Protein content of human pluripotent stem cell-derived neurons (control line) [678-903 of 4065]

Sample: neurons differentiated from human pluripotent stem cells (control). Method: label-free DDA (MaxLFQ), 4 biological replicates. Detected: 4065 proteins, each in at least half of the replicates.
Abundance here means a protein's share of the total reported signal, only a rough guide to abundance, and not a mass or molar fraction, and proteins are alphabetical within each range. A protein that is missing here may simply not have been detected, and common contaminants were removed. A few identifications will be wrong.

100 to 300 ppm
  AASDHPPT, L-aminoadipate-semialdehyde dehydrogenase-phosphopantetheinyl transferase
  ABHD10, Palmitoyl-protein thioesterase ABHD10, mitochondrial
  ACOT7, Cytosolic acyl coenzyme A thioester hydrolase
  ACP1, Low molecular weight phosphotyrosine protein phosphatase
  ACTL6A, Actin-like protein 6A
  ADGRG1, Adhesion G-protein coupled receptor G1
  ADNP, Activity-dependent neuroprotector homeobox protein
  AHNAK, Neuroblast differentiation-associated protein AHNAK
  AK2, Adenylate kinase 2, mitochondrial
  AKR1A1, Aldo-keto reductase family 1 member A1
  AKR7A2, Aflatoxin B1 aldehyde reductase member 2
  ALDH18A1, Delta-1-pyrroline-5-carboxylate synthase
  ANK3, Ankyrin-3
  ANP32B, Acidic leucine-rich nuclear phosphoprotein 32 family member B
  APMAP, Adipocyte plasma membrane-associated protein
  ARCN1, Coatomer subunit delta
  ARL3, ADP-ribosylation factor-like protein 3
  ARL6IP5, PRA1 family protein 3
  ARL8B, ADP-ribosylation factor-like protein 8B
  ARPC3, Actin-related protein 2/3 complex subunit 3
  ATP1A1, Sodium/potassium-transporting ATPase subunit alpha-1
  ATP5F1C, ATP synthase F(1) complex subunit gamma, mitochondrial
  ATP5IF1, ATPase inhibitor, mitochondrial
  ATP6V1E1, V-type proton ATPase subunit E 1
  ATXN10, Ataxin-10
  BAZ1B, Tyrosine-protein kinase BAZ1B
  BCAP31, B-cell receptor-associated protein 31
  BRD3, Bromodomain-containing protein 3
  BSG, Basigin
  BTF3L4, Transcription factor BTF3 homolog 4
  BUB3, Mitotic checkpoint protein BUB3
  CAB39, Calcium-binding protein 39
  CACNA2D1, Voltage-dependent calcium channel subunit alpha-2/delta-1
  CAPZA2, F-actin-capping protein subunit alpha-2
  CARS1, Cysteine--tRNA ligase, cytoplasmic
  CASK, Peripheral plasma membrane protein CASK
  CBX3, Chromobox protein homolog 3
  CCDC124, Coiled-coil domain-containing protein 124
  CDC5L, Cell division cycle 5-like protein
  CIAPIN1, Anamorsin
  CMPK1, UMP-CMP kinase
  COPB2, Coatomer subunit beta'
  COPG2, Coatomer subunit gamma-2
  COPS2, COP9 signalosome complex subunit 2
  CORO7, Coronin-7
  COX5A, Cytochrome c oxidase subunit 5A, mitochondrial
  CPSF6, Cleavage and polyadenylation specificity factor subunit 6
  CRACD, Capping protein-inhibiting regulator of actin dynamics
  CRKL, Crk-like protein
  CSDE1, Cold shock domain-containing protein E1
  CTNND2, Catenin delta-2
  CTSB, Cathepsin B
  CYFIP2, Cytoplasmic FMR1-interacting protein 2
  DCAF7, DDB1- and CUL4-associated factor 7
  DDOST, Dolichyl-diphosphooligosaccharide--protein glycosyltransferase 48 kDa subunit
  DLST, Dihydrolipoyllysine-residue succinyltransferase component of 2-oxoglutarate dehydrogenase complex, mitochondrial
  DNM2, Dynamin-2
  DPP3, Dipeptidyl peptidase 3
  DSTN, Destrin
  DYNLL2, Dynein light chain 2, cytoplasmic
  DYNLRB1, Dynein light chain roadblock-type 1
  ECHS1, Enoyl-CoA hydratase, mitochondrial
  EEF1B2, Elongation factor 1-beta
  EHD1, EH domain-containing protein 1
  EIF2S1, Eukaryotic translation initiation factor 2 subunit 1
  EIF2S3/EIF2S3B, Eukaryotic translation initiation factor 2 subunit 3
  EIF3B, Eukaryotic translation initiation factor 3 subunit B
  EIF3F, Eukaryotic translation initiation factor 3 subunit F
  EIF3I, Eukaryotic translation initiation factor 3 subunit I
  EIF3L, Eukaryotic translation initiation factor 3 subunit L
  EIF3M, Eukaryotic translation initiation factor 3 subunit M
  EIF4A3, Eukaryotic initiation factor 4A-III
  EIF4H, Eukaryotic translation initiation factor 4H
  EIF5, Eukaryotic translation initiation factor 5
  ERP44, Endoplasmic reticulum resident protein 44
  EWSR1, RNA-binding protein EWS
  FAM98B, Protein FAM98B
  FBL, rRNA 2'-O-methyltransferase fibrillarin
  FDFT1, Squalene synthase
  FEN1, Flap endonuclease 1
  GARS1, Glycine--tRNA ligase
  GDAP1L1, Ganglioside-induced differentiation-associated protein 1-like 1
  GET3, ATPase GET3
  GGH, Gamma-glutamyl hydrolase
  GLOD4, Glyoxalase domain-containing protein 4
  GLRX3, Glutaredoxin-3
  GNAS, Guanine nucleotide-binding protein G(s) subunit alpha isoforms XLas
  GPRIN1, G protein-regulated inducer of neurite outgrowth 1
  GRB2, Growth factor receptor-bound protein 2
  GSN, Gelsolin
  GSTM2, Glutathione S-transferase Mu 2
  GSTM3, Glutathione S-transferase Mu 3
  H1-3, Histone H1.3
  H3-3A/H3-5, Histone H3.3
  HACD3, Very-long-chain (3R)-3-hydroxyacyl-CoA dehydratase 3
  HADH, Hydroxyacyl-coenzyme A dehydrogenase, mitochondrial
  HADHB, Trifunctional enzyme subunit beta, mitochondrial
  HDAC6, Protein deacetylase HDAC6
  HDLBP, Vigilin
  HGS, Hepatocyte growth factor-regulated tyrosine kinase substrate
  HNRNPLL, Heterogeneous nuclear ribonucleoprotein L-like
  HSPA4L, Heat shock 70 kDa protein 4L
  HSPB1, Heat shock protein beta-1
  IARS2, Isoleucine--tRNA ligase, mitochondrial
  IPO9, Importin-9
  IQGAP1, Ras GTPase-activating-like protein IQGAP1
  KALRN, Kalirin
  KRAS, GTPase KRas
  LARS1, Leucine--tRNA ligase, cytoplasmic
  LMAN2, Vesicular integral-membrane protein VIP36
  LRP1, Prolow-density lipoprotein receptor-related protein 1
  LRRC40, Leucine-rich repeat-containing protein 40
  LSAMP, Limbic system-associated membrane protein
  MANF, Mesencephalic astrocyte-derived neurotrophic factor
  MARS1, Methionine--tRNA ligase, cytoplasmic
  MCM3, DNA replication licensing factor MCM3
  MCM4, DNA replication licensing factor MCM4
  MCM6, DNA replication licensing factor MCM6
  MEIS2, Homeobox protein Meis2
  MTCH2, Mitochondrial carrier homolog 2
  MTCL3, Microtubule cross-linking factor 3
  NAMPT, Nicotinamide phosphoribosyltransferase
  NAPA, Alpha-soluble NSF attachment protein
  NCKAP1, Nck-associated protein 1
  NFASC, Neurofascin
  NNT, NAD(P) transhydrogenase, mitochondrial
  NOP58, Nucleolar protein 58
  NT5C2, Cytosolic purine 5'-nucleotidase
  NUCB1, Nucleobindin-1
  NUP93, Nuclear pore complex protein Nup93
  OPA1, Dynamin-like GTPase OPA1, mitochondrial
  PCNP, PEST proteolytic signal-containing nuclear protein
  PDHA1, Pyruvate dehydrogenase E1 component subunit alpha, somatic form, mitochondrial
  PDS5B, Sister chromatid cohesion protein PDS5 homolog B
  PEG10, Retrotransposon-derived protein PEG10
  PGLS, 6-phosphogluconolactonase
  PGM2L1, Glucose 1,6-bisphosphate synthase
  PHB2, Prohibitin-2
  PHYHIPL, Phytanoyl-CoA hydroxylase-interacting protein-like
  PIN1, Peptidyl-prolyl cis-trans isomerase NIMA-interacting 1
  PLXNA1, Plexin-A1
  PLXNB2, Plexin-B2
  PNN, Pinin
  POFUT1, GDP-fucose protein O-fucosyltransferase 1
  PPM1G, Protein phosphatase 1G
  PPP5C, Serine/threonine-protein phosphatase 5
  PRDX4, Peroxiredoxin-4
  PREP, Prolyl endopeptidase
  PRKAR2A, cAMP-dependent protein kinase type II-alpha regulatory subunit
  PRKRA, Interferon-inducible double-stranded RNA-dependent protein kinase activator A
  PRMT5, Protein arginine N-methyltransferase 5
  PRPF6, Pre-mRNA-processing factor 6
  PRPH, Peripherin
  PRPS1, Ribose-phosphate pyrophosphokinase 1
  PSMA2, Proteasome subunit alpha type-2
  PSMD12, 26S proteasome non-ATPase regulatory subunit 12
  PSMD4, 26S proteasome non-ATPase regulatory subunit 4
  PTPN11, Tyrosine-protein phosphatase non-receptor type 11
  PUF60, Poly(U)-binding-splicing factor PUF60
  RAB14, Ras-related protein Rab-14
  RAB3C, Ras-related protein Rab-3C
  RAP1B/RAP1BL, Ras-related protein Rap-1b
  RBBP7, Histone-binding protein RBBP7
  RBM12, RNA-binding protein 12
  RBM25, RNA-binding protein 25
  REM2, GTP-binding protein REM 2
  RNH1, Ribonuclease inhibitor
  RPL11, Large ribosomal subunit protein uL5
  RPL21, Large ribosomal subunit protein eL21
  RPL23, Large ribosomal subunit protein uL14
  RPL27, Large ribosomal subunit protein eL27
  RPL29, Large ribosomal subunit protein eL29
  RPL31, Large ribosomal subunit protein eL31
  RPL32, Large ribosomal subunit protein eL32
  RPL34, Large ribosomal subunit protein eL34
  RPL9, Large ribosomal subunit protein uL6
  RPLP1, Large ribosomal subunit protein P1
  RPS21, Small ribosomal subunit protein eS21
  RPS26/RPS26P11, Small ribosomal subunit protein eS26
  RPS4Y1, Small ribosomal subunit protein eS4, Y isoform 1
  RPS8, Small ribosomal subunit protein eS8
  SAE1, SUMO-activating enzyme subunit 1
  SAP18, Histone deacetylase complex subunit SAP18
  SAR1A, Small COPII coat GTPase SAR1A
  SEC31A, Protein transport protein Sec31A
  SEPHS1, Selenide, water dikinase 1
  SF1, Splicing factor 1
  SH3BGRL, Adapter SH3BGRL
  SLTM, SAFB-like transcription modulator
  SMARCA4, SWI/SNF-related matrix-associated actin-dependent regulator of chromatin subfamily A member 4
  SNRNP40, U5 small nuclear ribonucleoprotein 40 kDa protein
  SNRPA, U1 small nuclear ribonucleoprotein A
  SNRPA1, U2 small nuclear ribonucleoprotein A'
  SRP9, Signal recognition particle 9 kDa protein
  SRSF9, Serine/arginine-rich splicing factor 9
  SUGP2, SURP and G-patch domain-containing protein 2
  SUGT1, Protein SGT1 homolog
  SUPT16H, FACT complex subunit SPT16
  SYNE2, Nesprin-2
  TARS1, Threonine--tRNA ligase 1, cytoplasmic
  TBCA, Tubulin-specific chaperone A
  TBCD, Tubulin-specific chaperone D
  TCERG1, Transcription elongation regulator 1
  TERF2IP, Telomeric repeat-binding factor 2-interacting protein 1
  TFG, Protein TFG
  TIPRL, TIP41-like protein
  TNKS1BP1, 182 kDa tankyrase-1-binding protein
  TNPO1, Transportin-1
  TNPO3, Transportin-3
  TPP2, Tripeptidyl-peptidase 2
  TTN, Titin
  TUBA1B, Tubulin alpha-1B chain
  TUBB6, Tubulin beta-6 chain
  TXNDC17, Thioredoxin domain-containing protein 17
  TXNL1, Thioredoxin-like protein 1
  UBA6, Ubiquitin-like modifier-activating enzyme 6
  UBE2V2, Ubiquitin-conjugating enzyme E2 variant 2
  UBXN1, UBX domain-containing protein 1
  UGDH, UDP-glucose 6-dehydrogenase
  UGP2, UTP--glucose-1-phosphate uridylyltransferase
  USP14, Ubiquitin carboxyl-terminal hydrolase 14
  VBP1, Prefoldin subunit 3
  VPS29, Vacuolar protein sorting-associated protein 29
  YARS1, Tyrosine--tRNA ligase, cytoplasmic
  YLPM1, YLP motif-containing protein 1
  ZNF207, BUB3-interacting and GLEBS motif-containing protein ZNF207